AIFM1 (Uncharacterized protein) in Gallus gallus

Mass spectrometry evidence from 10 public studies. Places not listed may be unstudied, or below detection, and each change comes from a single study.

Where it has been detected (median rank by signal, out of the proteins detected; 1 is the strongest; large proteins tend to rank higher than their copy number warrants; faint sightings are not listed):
• DT40 cells: #570 of 5100 (2 studies, 540 to 600)
• liver: #490 of 3300 (2 studies, 360 to 610)
• chondrogenic micromass culture: #700 of 5900 (1 study)
• bursa of Fabricius (Gallus gallus with Reticuloendotheliosis virus): #890 of 5600 (1 study)
• midbrain: #1000 of 5800 (1 study)
• skeletal muscle: #530 of 1000 (1 study)
• brain: #1600 of 6300 (1 study)

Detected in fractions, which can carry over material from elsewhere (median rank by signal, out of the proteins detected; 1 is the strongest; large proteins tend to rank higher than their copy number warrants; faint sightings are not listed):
• pectoralis major muscle, sarcoplasmic reticulum: #240 of 1700 (1 study)

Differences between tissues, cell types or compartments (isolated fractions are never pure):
• migrasomes (trypsin) vs cell body, in Gallus gallus embryo cells: 1.7x higher (n=2)